== Short- and medium-chain fatty acids in fecal pellets of mice on a control diet ==

Fecal pellets were collected from mice fed a control diet, and their short-chain fatty acids (two to five carbons) and medium-chain fatty acids (six to twelve carbons) were measured by gas chromatography–mass spectrometry. Short-chain fatty acids such as acetate, propionate and butyrate are made mainly by gut bacteria fermenting dietary fibre. Medium-chain fatty acids come largely from dietary fat. These mice are the reference group for comparison with mice on other diets.

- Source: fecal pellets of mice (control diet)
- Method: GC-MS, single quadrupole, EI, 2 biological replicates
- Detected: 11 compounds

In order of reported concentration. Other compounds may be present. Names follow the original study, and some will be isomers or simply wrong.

Rank,Name,Found in
1,Acetic acid,2/2
2,Propionic acid,2/2
3,Lauric acid,2/2
4,Butyric acid,2/2
5,Isovaleric acid,2/2
6,Nonanoic acid,2/2
7,Octanoic acid,2/2
8,Hexanoic acid,2/2
9,Valeric acid,2/2
10,Heptanoic acid,2/2
11,Decanoic acid,1/2

Acetic and propionic acid together make up nearly all of the measured acids. Butyric acid is a smaller share than is often reported for mouse feces, and lauric acid is slightly above it. Branched isovaleric acid, a product of bacterial amino-acid fermentation, is also detected at a low level.